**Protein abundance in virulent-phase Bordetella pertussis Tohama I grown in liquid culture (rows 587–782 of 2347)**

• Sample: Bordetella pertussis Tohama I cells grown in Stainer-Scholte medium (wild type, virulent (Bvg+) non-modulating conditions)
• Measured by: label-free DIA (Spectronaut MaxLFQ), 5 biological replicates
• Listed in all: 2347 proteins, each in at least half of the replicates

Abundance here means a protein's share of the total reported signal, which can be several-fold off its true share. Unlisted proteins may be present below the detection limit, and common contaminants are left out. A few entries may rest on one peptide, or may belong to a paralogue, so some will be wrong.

rank,gene,protein,share (%)
587,grpE,Protein GrpE,0.039
588,rsmA,Ribosomal RNA small subunit methyltransferase A,0.039
589,BP2652,Exported protein,0.039
590,BP2581,Uncharacterized protein,0.039
591,ptsH,Phosphocarrier protein HPr,0.039
592,BP1252,Exported protein,0.039
593,BP3012,Membrane protein,0.039
594,nadK,NAD kinase,0.039
595,moaD,Molybdopterin synthase sulfur carrier subunit,0.039
596,tatB,Sec-independent protein translocase protein TatB,0.039
597,minC,Probable septum site-determining protein MinC,0.039
598,BP1103,Probable short chain dehydrogenase,0.039
599,glmS,Glutamine--fructose-6-phosphate aminotransferase [isomerizing],0.039
600,nuoF,NADH-quinone oxidoreductase subunit F,0.039
601,BP3322,Binding-protein-dependent transport protein,0.038
602,cysS,Cysteine--tRNA ligase,0.038
603,BP3061,5-formyltetrahydrofolate cyclo-ligase,0.038
604,BP3752,Transposase and inactivated derivatives,0.038
605,iscS,Cysteine desulfurase IscS,0.038
606,BP2110,Exodeoxyribonuclease III,0.038
607,BP3599,Protein-L-isoaspartate O-methyltransferase,0.038
608,cydB,Cytochrome D ubiquinol oxidase subunit II,0.038
609,goaG,4-aminobutyrate aminotransferase,0.038
610,adhI,S-(hydroxymethyl)glutathione dehydrogenase,0.038
611,rimP,Ribosome maturation factor RimP,0.038
612,BP3734,SCO1/SenC family protein,0.038
613,ugpA,sn-glycerol-3-phosphate transport system permease protein UgpA,0.037
614,BP0707,Putative regulatory protein FmdB zinc ribbon domain-containing protein,0.037
615,pheS,Phenylalanine--tRNA ligase alpha subunit,0.037
616,gst,Glutathione S-transferase,0.037
617,scpA,Segregation and condensation protein A,0.037
618,BP3737,Exported protein,0.037
619,thiD,hydroxymethylpyrimidine kinase,0.037
620,BP2916,Nucleotide-binding protein BP2916,0.037
621,nagZ,Beta-hexosaminidase,0.037
622,BP2744,"ABC transport protein, ATP-binding component",0.037
623,pdxJ,Pyridoxine 5'-phosphate synthase,0.037
624,BP1563,Chromate reductase,0.036
625,ptlF,Type IV secretion system protein PtlF,0.036
626,BP0697,Lipopolysaccharide export system ATP-binding protein LptB,0.036
627,ispB,Octaprenyl diphosphate synthase,0.036
628,BP1290,DUF2384 domain-containing protein,0.036
629,thiF,Adenylyltransferase,0.036
630,nnrD,ADP-dependent (S)-NAD(P)H-hydrate dehydratase,0.036
631,BP1152,Exported protein,0.036
632,BP2500,Thioredoxin,0.036
633,rne,Ribonuclease E,0.036
634,BP2338,Phosphate-specific transport system accessory protein PhoU homolog,0.036
635,BP0558,Amino acid-binding periplasmic protein,0.036
636,nrdB,Ribonucleoside-diphosphate reductase subunit beta,0.036
637,BP0380,Sodium:sulfate symportert,0.036
638,purU,Formyltetrahydrofolate deformylase,0.035
639,BP3268,peptidoglycan lytic exotransglycosylase,0.035
640,BP0988,Exported protein,0.035
641,typA,Large ribosomal subunit assembly factor BipA,0.035
642,rpsN,Small ribosomal subunit protein uS14,0.035
643,pdhA,"Pyruvate dehydrogenase E1 component, alpha subunit",0.035
644,lpxH,"UDP-2,3-diacylglucosamine hydrolase",0.035
645,kynA,"Tryptophan 2,3-dioxygenase",0.035
646,BP1123,Membrane protein,0.035
647,ftsY,Signal recognition particle receptor FtsY,0.035
648,BP0991,Two-component response regulator,0.035
649,tal,Transaldolase,0.035
650,pheA,Bifunctional chorismate mutase/prephenate dehydratase,0.035
651,fmt,Methionyl-tRNA formyltransferase,0.035
652,proA,Gamma-glutamyl phosphate reductase,0.035
653,BP1874,Amidase,0.035
654,ilvE,Branched-chain-amino-acid aminotransferase,0.035
655,BP2403,Electron transfer flavoprotein-ubiquinone oxidoreductase,0.035
656,uppS,Isoprenyl transferase,0.034
657,BP0505,DUF2591 domain-containing protein,0.034
658,rph,Ribonuclease PH,0.034
659,parC,DNA topoisomerase 4 subunit A,0.034
660,rimM,Ribosome maturation factor RimM,0.034
661,nuoB,NADH-quinone oxidoreductase subunit B,0.034
662,mmsB,3-hydroxyisobutyrate dehydrogenase,0.034
663,BP2722,P-type Zn(2+) transporter,0.034
664,BP2323,Conserved hypothetical membrane protein,0.034
665,BP0217,3-hydroxybutyryl-CoA dehydrogenase,0.034
666,rlmE,Ribosomal RNA large subunit methyltransferase E,0.034
667,dapF,Diaminopimelate epimerase,0.034
668,BP0559,Probable aminotransferase,0.034
669,uvrD,DNA 3'-5' helicase,0.034
670,BP3581,ferredoxin--NADP(+) reductase,0.034
671,BP0279,Nif3-like dinuclear metal center hexameric protein,0.034
672,rkpK,UDP-glucose 6-dehydrogenase,0.034
673,trmB,tRNA (guanine-N(7)-)-methyltransferase,0.034
674,BP1898,Small-conductance mechanosensitive channel,0.034
675,rlmB,23S rRNA (guanosine-2'-O-)-methyltransferase RlmB,0.033
676,BP2549,Sugar transport protein,0.033
677,ribF,Riboflavin biosynthesis protein,0.033
678,ubiD,3-octaprenyl-4-hydroxybenzoate carboxy-lyase,0.033
679,BP2451,Membrane transport protein,0.033
680,lapB,Lipopolysaccharide assembly protein B,0.033
681,BP3390,Phage repressor protein,0.033
682,priB,Replication restart protein PriB,0.033
683,BP3830,Amino acid ABC transporter permease protein,0.033
684,BP0680,Glutaredoxin,0.033
685,BP0224,YCII-related domain-containing protein,0.033
686,fpr,Ferredoxin--NADP reductase,0.033
687,dadA,D-amino acid dehydrogenase small subunit,0.033
688,BP3571,branched-chain-amino-acid transaminase,0.033
689,gyrA,DNA gyrase subunit A,0.033
690,infC,Translation initiation factor IF-3,0.033
691,BP2416,LysR-family transcriptional regulator,0.033
692,BP0575,Probable MarR-family transcriptional regulator,0.032
693,lpxC,UDP-3-O-acyl-N-acetylglucosamine deacetylase,0.032
694,hmgcL,hydroxymethylglutaryl-CoA lyase,0.032
695,dsbC,Probable thiol:disulfide interchange protein DsbC,0.032
696,catJ,3-oxoadipate CoA-transferase subunit B,0.032
697,lepA,Elongation factor 4,0.032
698,BP2542,DUF2889 domain-containing protein,0.032
699,BP3528,Cys/Met metabolism PLP-dependent enzyme,0.032
700,mraY,Phospho-N-acetylmuramoyl-pentapeptide-transferase,0.032
701,BP3452,GntR family transcriptional regulator,0.032
702,aroA,3-phosphoshikimate 1-carboxyvinyltransferase,0.032
703,BP1059,DUF3318 domain-containing protein,0.032
704,BP1307,thioredoxin-dependent peroxiredoxin,0.032
705,BP3136,Sulfatase,0.032
706,BP2398,Isoaspartyl peptidase,0.032
707,BP0690,Nucleotide-binding protein BP0690,0.032
708,BP1058,Membrane protein,0.032
709,ptlE,Type IV secretion system protein PtlE,0.031
710,BP3845,Nitroreductase family protein,0.031
711,BP3340,ABC transport inner membrane permease protein,0.031
712,ompR,Two component response regulator,0.031
713,btr,Transcriptional regulatory protein btr,0.031
714,BP1601,"Quercetin 2,3-dioxygenase",0.031
715,cydA,Cytochrome D ubiquinol oxidase subunit I,0.031
716,folA,Dihydrofolate reductase,0.031
717,dnaX,DNA polymerase III subunit gamma/tau,0.031
718,hisS,Histidine--tRNA ligase,0.031
719,glnQ,Glutamine transport ATP-binding protein,0.031
720,BP2534,Exported protein,0.031
721,pheT,Phenylalanine--tRNA ligase beta subunit,0.031
722,ndh,NADH dehydrogenase,0.031
723,BP1434,RNA methyltransferase,0.031
724,ptxA,Pertussis toxin subunit 1,0.031
725,trxC,Thioredoxin 2,0.031
726,nusB,Transcription antitermination protein NusB,0.031
727,trpG,Anthranilate synthase component II,0.031
728,BP3467,Exported protein,0.031
729,BP3218,Membrane protein,0.031
730,BP2959,Integral membrane protein,0.03
731,BP3420,Serine/threonine dehydratase,0.03
732,bvgS,Virulence sensor protein BvgS,0.03
733,petA,Ubiquinol-cytochrome c reductase iron-sulfur subunit,0.03
734,BP3036,Hydrolase,0.03
735,rpsM,Small ribosomal subunit protein uS13,0.03
736,BP1005,DUF3141 domain-containing protein,0.03
737,BP2934,Two component system response regulator,0.03
738,BP3139,Oxidoreductase,0.03
739,cmk,Cytidylate kinase,0.03
740,BP1534,ATP-binding component of ABC transporter,0.03
741,BP3575,Exported protein,0.03
742,BP3582,Ferredoxin,0.03
743,BP0369,Endonuclease,0.03
744,BP0777,Probable Zinc-binding dehydrogenase,0.03
745,atoE,Short-chain fatty acids transporter,0.03
746,BP0121,Probable extracellular solute-binding protein,0.03
747,BP3776,MttA/Hcf106 family protein,0.03
748,apaH,"Bis(5'-nucleosyl)-tetraphosphatase, symmetrical",0.03
749,kdsA,2-dehydro-3-deoxyphosphooctonate aldolase,0.029
750,BP0240,Histidinol-phosphatase,0.029
751,BP1556,YrdC-like domain-containing protein,0.029
752,thiC,Phosphomethylpyrimidine synthase,0.029
753,ubiE,Ubiquinone/menaquinone biosynthesis C-methyltransferase UbiE,0.029
754,BP3828,Amino acid ABC transporter ATP-binding protein,0.029
755,ctaB,Protoheme IX farnesyltransferase,0.029
756,BP1163,Probable short-chain dehydrogenase,0.029
757,BP0924,Transcriptional regulator,0.029
758,rpe,Ribulose-phosphate 3-epimerase,0.029
759,BP1446,3-hydroxyisobutyryl-CoA hydrolase,0.029
760,BP2645,IclR-family regulatory protein,0.029
761,BP3568,Exported protein,0.029
762,hisF,Imidazole glycerol phosphate synthase subunit HisF,0.029
763,ihfA,Integration host factor subunit alpha,0.029
764,BP1006,Probable glutathione S-transferase,0.029
765,BP1426,Zinc metalloprotease,0.029
766,BP2953,YbhB/YbcL family Raf kinase inhibitor-like protein,0.029
767,wbpP,Capsular polysaccharide biosynthesis protein,0.029
768,BP2891,Glutathione S-transferase,0.028
769,BP2644,Glycerol-3-phosphate dehydrogenase,0.028
770,BP1016,Exported protein,0.028
771,BP1529,Extracellular solute-binding protein,0.028
772,BP1362,"Amino-acid ABC transporter, ATP-binding protein",0.028
773,rhlE,ATP-dependent RNA helicase RhlE,0.028
774,BP0870,Exported protein,0.028
775,hslO,33 kDa chaperonin,0.028
776,gcdH,glutaryl-CoA dehydrogenase (ETF),0.028
777,rlmD,23S rRNA (uracil(1939)-C(5))-methyltransferase RlmD,0.028
778,BP3397,Inner membrane protein,0.028
779,BP2446,Large ribosomal RNA subunit accumulation protein YceD,0.028
780,BP2491,Cytochrome,0.028
781,dfp,Coenzyme A biosynthesis bifunctional protein CoaBC,0.028
782,BP3652,Cytochrome c asssembly protein,0.028